## Mus musculus Islr2 Immunoglobulin superfamily containing leucine-rich repeat protein 2

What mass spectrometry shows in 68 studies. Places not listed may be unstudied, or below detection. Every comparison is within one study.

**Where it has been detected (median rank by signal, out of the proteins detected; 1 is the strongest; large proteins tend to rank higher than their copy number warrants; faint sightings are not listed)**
hippocampal neurons	rank 1800 of 7300 (2 studies, 1600 to 1900)
cerebrospinal fluid	rank 1000 of 1900 (1 study)
embryonic cerebral cortex	rank 2000 of 6200 (2 studies, 1700 to 2400)
cortical cultures	rank 1400 of 2700 (2 studies, 740 to 2000)
cortical neurons (Mus musculus with West Nile virus)	rank 1900 of 4800 (1 study)
embryo head	rank 2500 of 7400 (1 study)
cortical neurons	rank 2300 of 5500 (7 studies, 1400 to 2900)
cortical cultures (Mus musculus with Human alphaherpesvirus 1)	rank 2300 of 4100 (1 study)
neocortex	rank 2500 of 5100 (1 study)
thalamus	rank 3400 of 8800 (1 study)
cultured hippocampal neurons	rank 2400 of 4400 (1 study)
cortex	rank 3000 of 6700 (1 study)
prefrontal cortex	rank 3000 of 6200 (3 studies, 2300 to 3100)
Neuro-2a cells	rank 3200 of 6900 (3 studies, 1700 to 3800)
hippocampus	rank 3200 of 6000 (17 studies, middle half 2600 to 3400)
cerebral cortex	rank 3500 of 7100 (4 studies, 2500 to 3900)
inhibitory forebrain neurons	rank 2600 of 3800 (1 study)
primary neurons	rank 4600 of 9200 (1 study)
brain	rank 4000 of 6700 (18 studies, middle half 2900 to 4500)
striatum	rank 4600 of 8300 (2 studies, 4100 to 5000)
liver	rank 6900 of 11000 (1 study)
kidney	rank 7200 of 11000 (1 study)

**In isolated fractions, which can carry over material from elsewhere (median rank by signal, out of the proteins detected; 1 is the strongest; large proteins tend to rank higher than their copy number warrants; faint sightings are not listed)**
frontal cortex, synaptosomes	rank 720 of 3000 (1 study)
cerebral cortex, synaptoneurosomes	rank 2600 of 8600 (1 study)

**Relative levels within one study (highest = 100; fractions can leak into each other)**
brain 100, liver 39, kidney 35

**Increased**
pexidartinib (PLX3397) microglia depletion vs untreated control [cerebrospinal fluid of 3-month-old C57BL/6J mice]: 1.6-fold (n=9)
E15.5 vs E14 [neocortex lysate of CD-1 mice]: 1.8-fold (n=3)

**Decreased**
4 weeks vs 1 week of age [brain of C57BL/6J mice]: 3.4-fold (n=9)

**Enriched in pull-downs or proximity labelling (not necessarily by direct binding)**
anti-IgLON5 antibody-induced IgLON5 cluster proximity labeling vs control IgG labeling [primary hippocampal neurons from wild-type neonatal mice cultured to DIV12, biotinylated by antibody-guided proximity labeling]: 7.8-fold (n=4)

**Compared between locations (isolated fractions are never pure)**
brain capillary fraction vs whole brain lysate [Mus musculus]: 5.1-fold lower (n=4)
cranial vs spinal motor neurons, both untreated at 0 h [Mus musculus]: 3.6-fold higher (n=2)
kidney vs brain [Mus musculus]: 2.9-fold lower (n=2)
liver vs brain [Mus musculus]: 2.6-fold lower (n=2)

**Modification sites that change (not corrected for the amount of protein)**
S687 phosphorylation (Q5RKR3): TrkC D240A;D242A knock-in vs wild type [cortex of 4-6 week-old mice]: 1.5-fold lower (n=4)